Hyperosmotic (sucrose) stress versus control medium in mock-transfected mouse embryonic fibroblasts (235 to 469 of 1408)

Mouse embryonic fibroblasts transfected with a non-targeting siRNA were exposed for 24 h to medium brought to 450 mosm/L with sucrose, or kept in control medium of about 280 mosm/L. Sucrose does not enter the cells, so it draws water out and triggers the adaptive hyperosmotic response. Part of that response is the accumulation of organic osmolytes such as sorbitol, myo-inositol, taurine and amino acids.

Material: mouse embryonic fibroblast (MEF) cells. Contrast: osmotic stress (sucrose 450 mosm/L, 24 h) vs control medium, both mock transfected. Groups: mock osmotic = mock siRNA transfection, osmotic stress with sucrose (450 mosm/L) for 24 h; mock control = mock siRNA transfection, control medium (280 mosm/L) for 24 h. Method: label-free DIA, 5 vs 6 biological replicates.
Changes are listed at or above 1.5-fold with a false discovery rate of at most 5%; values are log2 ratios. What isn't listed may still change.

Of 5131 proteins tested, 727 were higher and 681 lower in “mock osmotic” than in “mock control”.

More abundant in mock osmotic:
• Tpbg — +2.0
• Slc39a10 — +2.0
• Ptcd1 — +2.0
• Tnfrsf1b — +2.0
• Daglb — +2.0
• Nrp1 — +2.0
• Klf3 — +2.0
• B4galt5 — +2.0
• Sorbs1 — +2.0
• Lifr — +2.0
• Fbxo10 — +1.9
• Saraf — +1.9
• Ctsd — +1.9
• Ildr2 — +1.9
• Iap — +1.9
• Cpd — +1.9
• Fosl2 — +1.9
• Pc — +1.9
• Slc4a2 — +1.9
• Fosl1 — +1.9
• Ptp4a1 — +1.9
• Spen — +1.8
• Tnc — +1.8
• Ampd3 — +1.8
• Wwp2 — +1.8
• Zc3h11a — +1.8
• Sco2 — +1.8
• Aurka — +1.8
• Atp1a1 — +1.8
• Mcam — +1.8
• Mafg — +1.8
• Msmo1 — +1.8
• Calcoco1 — +1.8
• Tmx2 — +1.8
• Hspa13 — +1.8
• Igf2r — +1.8
• Dpp7 — +1.8
• Spdl1 — +1.8
• Man1a1 — +1.7
• Ftl1 — +1.7
• Ak4 — +1.7
• Ifrd1 — +1.7
• Plaur — +1.7
• Dsp — +1.7
• Zdhhc20 — +1.7
• Rpp25 — +1.7
• Slc12a2 — +1.7
• Mfge8 — +1.7
• Nckap5l — +1.7
• Vma12 — +1.7
• Sema3c — +1.7
• Kdm3a — +1.7
• Acot13 — +1.7
• Cobll1 — +1.6
• Galnt7 — +1.6
• Ly9 — +1.6
• Ppm1l — +1.6
• Scamp2 — +1.6
• Aff1 — +1.6
• Dnajc5 — +1.6
• Them6 — +1.6
• Chd2/Chd1 — +1.6
• Atp6v1d — +1.6
• Atp1b3 — +1.6
• Ifitm3 — +1.6
• H2-D1 — +1.6
• Dnajb6 — +1.6
• Atp1a2/Atp1a1 — +1.6
• Hmgcr — +1.6
• Sumf1 — +1.6
• Gla — +1.5
• Plxnb2 — +1.5
• Anln — +1.5
• Utp23 — +1.5
• Extl2 — +1.5
• Ctsa — +1.5
• Rilpl2 — +1.5
• Eps8 — +1.5
• Akr1b8 — +1.5
• Pcdhga4 — +1.5
• Sqle — +1.5
• Neu1 — +1.5
• Asah1 — +1.5
• Recql4 — +1.5
• Troap — +1.5
• Dbi — +1.5
• Sdc4 — +1.5
• Tpp1 — +1.5
• Tra2a — +1.5
• Irgm1 — +1.5
• Cst3 — +1.4
• Pip5k1a — +1.4
• Slc35f6 — +1.4
• Nedd4l — +1.4
• Plpp1 — +1.4
• Osbpl8 — +1.4
• Ptprj — +1.4
• Map3k20 — +1.4
• Jak1 — +1.4
• Clcn5 — +1.4
• Bdh1 — +1.4
• Tor1aip2 — +1.4
• Junb — +1.4
• Hacd2 — +1.4
• Uqcr10 — +1.4
• Tinagl1 — +1.4
• Rbpj — +1.4
• Lgals3 — +1.4
• Rab22a — +1.4
• Gcnt1 — +1.4
• C1qbp — +1.4
• Kpna2 — +1.4
• Cdca5 — +1.4
• Lox — +1.4
• Rybp — +1.4
• Rhpn2 — +1.4
• Slbp — +1.4
• Gtse1 — +1.4

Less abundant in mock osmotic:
• Fam171a2 — -1.5
• Papola — -1.5
• Rbx1 — -1.5
• Znf330 — -1.5
• Chst14 — -1.5
• Dpysl5 — -1.5
• Ube2e1/Ube2e2 — -1.5
• Riok2 — -1.5
• Kdm3b — -1.5
• Gorasp2 — -1.5
• Zyx — -1.5
• Mkrn2 — -1.5
• Acta1 — -1.5
• Prkra — -1.5
• Ppp2r5b — -1.4
• Hspbap1 — -1.4
• Fam91a1 — -1.4
• Phf21a — -1.4
• Map1a — -1.4
• Rpa3 — -1.4
• Shroom3 — -1.4
• Ranbp9 — -1.4
• Cdc123 — -1.4
• Tnfaip8 — -1.4
• Kifc3 — -1.4
• Tsen34 — -1.4
• Ube3a — -1.4
• Mcrip1 — -1.4
• Tma7 — -1.4
• Kcmf1 — -1.4
• Txndc17 — -1.4
• Gstm5 — -1.4
• Map7d1 — -1.4
• Prrc1 — -1.4
• Mcmbp — -1.4
• Mycbp2 — -1.4
• Snf8 — -1.4
• Nutf2 — -1.4
• Sra1 — -1.4
• Uprt — -1.4
• Znf385a — -1.4
• Rbms2 — -1.4
• Sh3glb1 — -1.4
• Gpx1 — -1.4
• Fstl1 — -1.4
• Zc2hc1a — -1.4
• Tgm2 — -1.4
• Romo1 — -1.3
• Ddah2 — -1.3
• DSCC1 — -1.3
• Nxn — -1.3
• Uncharacterized protein FLJ45252 homolog (Q6PIU9) — -1.3
• Maged1 — -1.3
• Tpm2 — -1.3
• Ccdc50 — -1.3
• Ensa — -1.3
• Knstrn — -1.3
• Acp1 — -1.3
• Tpm1 — -1.3
• Tab1 — -1.3
• Atxn10 — -1.3
• Bles03 — -1.3
• Jpt2 — -1.3
• Cnn2 — -1.3
• Atn1 — -1.3
• Pde6d — -1.3
• Osgep — -1.3
• Limd1 — -1.3
• Pycr3 — -1.3
• Lpp — -1.3
• Csrp2 — -1.3
• Usp36 — -1.2
• Tango6 — -1.2
• Spc25 — -1.2
• Wdr13 — -1.2
• Septin5 — -1.2
• Strn4 — -1.2
• Arpp19 — -1.2
• Adprs — -1.2
• Tle3 — -1.2
• Hmgb3 — -1.2
• Alad — -1.2
• Chd8 — -1.2
• Git1 — -1.2
• Cdr2l — -1.2
• Psme2 — -1.2
• Sh3pxd2b — -1.2
• Scrn1 — -1.2
• Tubb4b/Tubb5/Tubb2a/… — -1.2
• Pkn1 — -1.2
• Rps6ka3 — -1.2
• Apeh — -1.2
• Cops8 — -1.2
• Cdca7l — -1.2
• Tab3 — -1.2
• Hint1 — -1.2
• Impa2 — -1.2
• Csnk2b — -1.2
• Tubb6 — -1.2
• Gdi1 — -1.2
• Arfgap3 — -1.2
• Fn3krp — -1.2
• Drap1 — -1.2
• Hdhd2 — -1.2
• Tagln — -1.2
• P3h4 — -1.2
• Nae1 — -1.2
• Nmral1 — -1.2
• Aarsd1 — -1.2
• Eml3 — -1.2
• Mpi — -1.2
• Znf771 — -1.2
• Pea15 — -1.2
• Pold1 — -1.2
• Wnk1 — -1.2
• Cbx4 — -1.1
• Dcaf8 — -1.1